## Ap3A photoaffinity probe versus a scaffold-free control compound in Escherichia coli lysate

Lysate from wild-type E. coli was incubated either with a non-hydrolysable Ap3A analogue or with a control compound that carries the same diazirine crosslinker and desthiobiotin tag but no diadenosine polyphosphate. Both were crosslinked with UV light and captured on streptavidin. Proteins higher with the Ap3A probe are attributed to the dinucleotide part of the molecule rather than to the tag.

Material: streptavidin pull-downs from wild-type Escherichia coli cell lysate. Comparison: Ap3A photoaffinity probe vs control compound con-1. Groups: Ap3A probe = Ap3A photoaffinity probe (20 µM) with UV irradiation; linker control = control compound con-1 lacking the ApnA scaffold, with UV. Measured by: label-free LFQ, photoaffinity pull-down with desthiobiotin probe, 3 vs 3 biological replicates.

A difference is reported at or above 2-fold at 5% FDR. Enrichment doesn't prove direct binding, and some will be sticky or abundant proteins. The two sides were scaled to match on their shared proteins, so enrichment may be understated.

Of 218 proteins compared, 47 were enriched.

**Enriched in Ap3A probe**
gene,protein_name,fold_change,same_direction_in
nagB,Glucosamine-6-phosphate deaminase,160x,3/3
ackA,Acetate kinase,53x,3/3
fre,NAD(P)H-flavin reductase,52x,3/3
tdh,L-threonine 3-dehydrogenase,38x,3/3
pgk,Phosphoglycerate kinase,31x,3/3
acs,Acetyl-coenzyme A synthetase,27x,3/3
icd,Isocitrate dehydrogenase [NADP],18x,3/3
clpB,Chaperone protein ClpB,17x,3/3
folD,Bifunctional protein FolD,17x,3/3
deoD,Purine nucleoside phosphorylase DeoD-type,13x,3/3
pepQ,Xaa-Pro dipeptidase,13x,3/3
glnS,Glutamine--tRNA ligase,12x,3/3
ftnA,Bacterial non-heme ferritin,12x,3/3
pyrB,Aspartate carbamoyltransferase catalytic subunit,11x,3/3
pepP,Xaa-Pro aminopeptidase,11x,3/3
deoB,Phosphopentomutase,11x,3/3
glf,UDP-galactopyranose mutase,10x,3/3
cysK,Cysteine synthase A,9.1x,3/3
maeB,NADP-dependent malic enzyme,8.8x,3/3
cspC,Cold shock-like protein CspC,6.9x,3/3
malE,Maltose/maltodextrin-binding periplasmic protein,6.4x,3/3
talB,Transaldolase B,5.2x,3/3
gcvT,Aminomethyltransferase,5x,3/3
adk,Adenylate kinase,5x,3/3
tnaA,Tryptophanase,4.8x,3/3
dut,Deoxyuridine 5'-triphosphate nucleotidohydrolase,3.9x,3/3

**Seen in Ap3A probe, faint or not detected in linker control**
symbol,description,replicates_detected
cpdB,"2',3'-cyclic-nucleotide 2'-phosphodiesterase/3'-nucleotidase",3/3
serC,Phosphoserine aminotransferase,3/3
yahK,Aldehyde reductase YahK,3/3
guaB,Inosine-5'-monophosphate dehydrogenase,3/3
fmt,Methionyl-tRNA formyltransferase,3/3
apt,Adenine phosphoribosyltransferase,3/3
gldA,Glycerol dehydrogenase,3/3
glmM,Phosphoglucosamine mutase,3/3
ynjB,Protein YnjB,3/3
yhjJ,Protein YhjJ,3/3
dcd,dCTP deaminase,3/3
glnA,Glutamine synthetase,3/3
pqqL,Probable zinc protease PqqL,3/3
tsaC,Threonylcarbamoyl-AMP synthase,3/3
rfbD,dTDP-4-dehydrorhamnose reductase,3/3
ssnA,Putative aminohydrolase SsnA,3/3
gor,Glutathione reductase,3/3
panB,3-methyl-2-oxobutanoate hydroxymethyltransferase,3/3
uxaB,Altronate oxidoreductase,3/3
nanA,N-acetylneuraminate lyase,3/3
maeA,NAD-dependent malic enzyme,3/3

Nucleotide-metabolism enzymes are prominent in the list. They include adenylate kinase (adk), deoD, phosphopentomutase (deoB), dUTPase (dut), dCTP deaminase (dcd), adenine phosphoribosyltransferase (apt) and IMP dehydrogenase (guaB). Glucosamine-6-phosphate deaminase (nagB), acetate kinase (ackA) and the flavin reductase fre show the largest folds.